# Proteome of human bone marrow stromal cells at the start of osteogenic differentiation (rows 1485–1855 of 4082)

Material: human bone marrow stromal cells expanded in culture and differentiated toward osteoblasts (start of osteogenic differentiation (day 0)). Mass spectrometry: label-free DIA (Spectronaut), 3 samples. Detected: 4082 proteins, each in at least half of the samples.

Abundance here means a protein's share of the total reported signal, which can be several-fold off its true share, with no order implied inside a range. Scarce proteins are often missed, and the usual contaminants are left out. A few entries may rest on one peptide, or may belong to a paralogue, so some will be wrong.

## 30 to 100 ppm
ABCC1 [P33527]; ABCF3 [Q9NUQ8]; ABHD12 [Q8N2K0]; ACAA1 [P09110]; ACADM [P11310]; ACP1 [P24666]; ACSL1 [P33121]; ACSL4 [O60488]; ACY1 [Q03154]; ADISSP [Q9GZN8]; ADPGK [Q9BRR6]; AGPAT1 [Q99943]; AGPS [O00116]; AHCYL1 [O43865]; AK3 [Q9UIJ7]; AK4 [P27144]; ALDH3A2 [P51648]; ALDH4A1 [P30038]; ALG5 [Q9Y673]; ANK2 [A0A5F9ZGS5]; ANKH [Q9HCJ1]; AP3S1 [Q92572].
APPL1 [Q9UKG1]; ARF5 [P84085]; ARHGAP35 [Q9NRY4]; ARHGAP5 [Q13017]; ARHGEF1 [Q92888]; ARHGEF12 [Q9NZN5]; ARHGEF17 [Q96PE2]; ARIH1 [Q9Y4X5]; ARL8A [Q96BM9]; ARMCX1 [Q9P291]; ARPC5L [Q9BPX5]; ASCC2 [Q9H1I8]; ASL [P04424]; ATAD1 [Q8NBU5]; ATG3 [Q9NT62]; ATP5F1D [P30049]; ATP5MF [P56134]; ATP5MG [O75964]; ATP5PD [O75947]; ATXN10 [Q9UBB4]; B4GALT7 [Q9UBV7]; BAG3 [O95817].
BAX [Q07812]; BCAT1 [P54687]; BCCIP [Q9P287]; BPNT2 [Q9NX62]; BTN2A1 [Q7KYR7]; BZW2 [Q9Y6E2]; CASP3 [P42574]; CBR3 [O75828]; CBS [P35520]; CCDC22 [O60826]; CCDC93 [Q567U6]; CCN1 [O00622]; CDC42BPB [Q9Y5S2]; CDH11 [P55287]; CEP170 [Q5SW79]; CERS2 [Q96G23]; CFL2 [Q9Y281]; CHCHD3 [Q9NX63]; CHI3L1 [P36222]; CHMP1A [Q9HD42]; CHMP1B [Q7LBR1]; CHMP3 [Q9Y3E7].
CLCN7 [P51798]; CLN3 [Q13286]; CLPTM1 [O96005]; CNN1 [P51911]; COMMD10 [Q9Y6G5]; COPS4 [Q9BT78]; COPZ1 [P61923]; CPD [O75976]; CPOX [P36551]; CPSF7 [Q8N684]; CRAT [P43155]; CRK [P46108]; CSNK1A1 [P48729]; CSTB [P04080]; CTSL [P07711]; CUL2 [Q13617]; CYB5R1 [Q9UHQ9]; CYCS [P99999]; CYGB [Q8WWM9]; CYP51A1 [Q16850]; DAB2 [P98082]; DCPS [Q96C86].
DDAH1 [O94760]; DDRGK1 [Q96HY6]; DDX18 [Q9NVP1]; DDX23 [Q9BUQ8]; DDX27 [Q96GQ7]; DDX39A [O00148]; DDX50 [Q9BQ39]; DECR2 [Q9NUI1]; DERL1 [Q9BUN8]; DGKA [P23743]; DHRS4 [Q9BTZ2]; DIAPH2 [O60879]; DKC1 [O60832]; DNAJC3 [Q13217]; DOCK5 [Q9H7D0]; DRAP1 [Q14919]; EFL1 [Q7Z2Z2]; EIF2B4 [Q9UI10]; EIF2B5 [Q13144]; EIF3K [Q9UBQ5]; EMC3 [Q9P0I2]; EPB41L2 [O43491].
EPS8L2 [Q9H6S3]; EXOC6B [Q9Y2D4]; FABP5 [Q01469]; FADS2 [O95864]; FARP1 [Q9Y4F1]; FDXR [P22570]; FEN1 [P39748]; FHOD1 [Q9Y613]; FKBP2 [P26885]; FLOT2 [Q14254]; FNTB [P49356]; FOCAD [Q5VW36]; FTL [P02792]; G3BP2 [Q9UN86]; GALE [Q14376]; GALK1 [P51570]; GALK2 [Q01415]; GALM [Q96C23]; GALNT5 [Q7Z7M9]; GALNT7 [Q86SF2]; GDAP2 [Q9NXN4]; GFM1 [Q96RP9].
GGA3 [B0QYR5]; GLT8D1 [Q68CQ7]; GMPS [P49915]; GNPNAT1 [Q96EK6]; GORASP2 [Q9H8Y8]; GPAA1 [O43292]; GSTM1 [P09488]; GSTM2 [P28161]; GTPBP4 [Q9BZE4]; H6PD [O95479]; HADH [Q16836]; HAGH [Q16775]; HARS2 [P49590]; HIBADH [P31937]; HIBCH [Q6NVY1]; HIP1 [O00291]; HLA-G [P17693]; HNRNPF [P52597]; HNRNPH2 [P55795]; HS2ST1 [Q7LGA3]; HSP90AA2P [Q14568]; HSP90B2P [Q58FF3].
HSPA13 [P48723]; IDE [P14735]; IDUA [P35475]; IFI16 [Q16666]; IFITM1/IFITM3/IFITM2 [P13164]; IGF2BP2 [Q9Y6M1]; IL12RB2 [Q99665]; IPO4 [Q8TEX9]; IPO8 [O15397]; IRGQ [Q8WZA9]; ITGA2 [P17301]; ITGB5 [P18084]; IVD [P26440]; KANK2 [Q63ZY3]; KIFBP [Q96EK5]; KRT7 [P08729]; LGALS3BP [Q08380]; LIPA [P38571]; LPCAT3 [Q6P1A2]; LRPAP1 [P30533]; LRRC40 [Q9H9A6]; LSM12 [Q3MHD2].
MAN1B1 [Q9UKM7]; MAN2B1 [O00754]; MAN2B2 [Q9Y2E5]; MAN2C1 [Q9NTJ4]; MAP1S [Q66K74]; MAP2K2 [P36507]; MAT2B [Q9NZL9]; MCM7 [P33993]; ME1 [P48163]; ME2 [P23368]; MMS19 [Q96T76]; MOSPD2 [Q8NHP6]; MPDU1 [O75352]; MSRA [Q9UJ68]; MTREX [P42285]; MYO9B [Q13459]; NAE1 [Q13564]; NAGLU [P54802]; NBAS [A2RRP1]; NDUFA10 [O95299]; NDUFB10 [O96000]; NDUFB11 [Q9NX14].
NDUFS3 [O75489]; NDUFS7 [O75251]; NDUFV1 [P49821]; NDUFV2 [P19404]; NDUFV3 [P56181]; NEK9 [Q8TD19]; NEMF [O60524]; NIT1 [Q86X76]; NOB1 [Q9ULX3]; NOC3L [Q8WTT2]; NOMO1 [Q15155]; NOP2 [P46087]; NOP58 [Q9Y2X3]; NPR3 [P17342]; NRAS [P01111]; NRBP1 [Q9UHY1]; NSUN2 [Q08J23]; NT5C2 [P49902]; NT5DC2 [Q9H857]; NUDT21 [O43809]; NUP155 [O75694]; NUP205 [Q92621].
NUP54 [Q7Z3B4]; NUP93 [Q8N1F7]; NUP98 [P52948]; NUTF2 [P61970]; NXN [Q6DKJ4]; OLFML3 [Q9NRN5]; OSBPL8 [Q9BZF1]; OSM [B5MC70]; P3H2 [Q8IVL5]; PACS1 [Q6VY07]; PALM2AKAP2 [Q9Y2D5]; PAWR [Q96IZ0]; PBDC1 [Q9BVG4]; PBRM1 [Q86U86]; PDCD6 [O75340]; PDLIM2 [Q96JY6]; PES1 [O00541]; PFAS [O15067]; PFN2 [P35080]; PHF6 [Q8IWS0]; PHLDB1 [Q86UU1]; PI4K2A [Q9BTU6].
PIGS [Q96S52]; PIPSL [A2A3N6]; PITPNB [P48739]; PLA2G15 [Q8NCC3]; PLPBP [O94903]; PMPCA [Q10713]; PNPO [Q9NVS9]; POFUT1 [Q9H488]; PPA2 [Q9H2U2]; PPFIBP1 [Q86W92]; PPID [Q08752]; PPP2R2A [P63151]; PPP6C [O00743]; PRKAG1 [P54619]; PRPSAP1 [Q14558]; PRRC1 [Q96M27]; PSMF1 [Q92530]; PTDSS1 [P48651]; PTK2B [Q14289]; PTPN12 [Q05209]; PTPN23 [Q9H3S7]; PURB [Q96QR8].
RABGAP1 [Q9Y3P9]; RABL6 [Q3YEC7]; RALA [P11233]; RANBP2 [P49792]; RAPH1 [Q70E73]; RDH11 [Q8TC12]; RER1 [O15258]; RETSAT [Q6NUM9]; RFTN1 [Q14699]; RMDN3 [Q96TC7]; RPA1 [P27694]; RPL37A [P61513]; RPL38 [P63173]; RRP12 [Q5JTH9]; RTRAF [Q9Y224]; RUFY1 [Q96T51]; SCAF4/SCAF8 [O95104]; SCP2 [P22307]; SDSL [Q96GA7]; SEC16A [O15027]; SELENON [Q9NZV5]; SERPINB1 [P30740].
SFXN1 [Q9H9B4]; SGCD [Q92629]; SGTA [O43765]; SH2D4A [Q9H788]; SH3BP4 [Q9P0V3]; SIDT2 [Q8NBJ9]; SIL1 [Q9H173]; SKIC2 [Q15477]; SKP1 [P63208]; SLC17A5 [Q9NRA2]; SLC35E1 [Q96K37]; SLC38A2 [Q96QD8]; SLC44A1 [Q8WWI5]; SLK [Q9H2G2]; SMAP1 [Q8IYB5]; SMARCC1 [Q92922]; SMS [P52788]; SNRPA1 [P09661]; SNRPD1 [P62314]; SNX12 [Q9UMY4]; SNX17 [Q15036]; SNX18 [Q96RF0].
SNX5 [Q9Y5X3]; SOAT1 [P35610]; SOX7 [Q9BT81]; SPTLC1 [O15269]; SSBP1 [Q04837]; STAM2 [O75886]; STAT3 [P40763]; STRAP [Q9Y3F4]; STRIP1 [Q5VSL9]; SUMF2 [Q8NBJ7]; SUN2 [Q9UH99]; SWAP70 [Q9UH65]; SYNE1 [Q8NF91]; TAOK3 [Q9H2K8]; TBC1D9B [Q66K14]; TBL2 [Q9Y4P3]; TCEA1 [P23193]; TCERG1 [O14776]; TGFB1I1 [O43294]; THOP1 [P52888]; THRAP3 [Q9Y2W1]; TIMP1 [P01033].
TIPRL [O75663]; TMBIM1 [Q969X1]; TMCO1 [Q9UM00]; TMX4 [Q9H1E5]; TP53BP1 [Q12888]; TRAP1 [Q12931]; TRIOBP [Q9H2D6]; TRPV2 [Q9Y5S1]; TTLL12 [Q14166]; TXN [P10599]; UBA3 [Q8TBC4]; UBE2D3/UBE2D2 [P61077]; UBE2K [P61086]; UBE2M [P61081]; UBLCP1 [Q8WVY7]; UBQLN1 [Q9UMX0]; UBTF [P17480]; UBXN2A [P68543]; UBXN4 [Q92575]; UBXN6 [Q9BZV1]; UFM1 [P61960]; UGGT2 [Q9NYU1].
UNC119B/UNC119 [A6NIH7]; USP15 [Q9Y4E8]; VAMP7 [P51809]; VAPB [O95292]; VCAM1 [P19320]; VPS18 [Q9P253]; VPS29 [Q9UBQ0]; WASF2 [Q9Y6W5]; WASH3P/WASH2P [C4AMC7]; WASL [O00401]; WDR81 [Q562E7]; WLS [Q5T9L3]; WNK1 [Q9H4A3]; XPO5 [Q9HAV4]; XRN2 [Q9H0D6]; YES1 [P07947]; ZC3H15 [Q8WU90]; ZC3HAV1 [Q7Z2W4]; ZNF207 [O43670].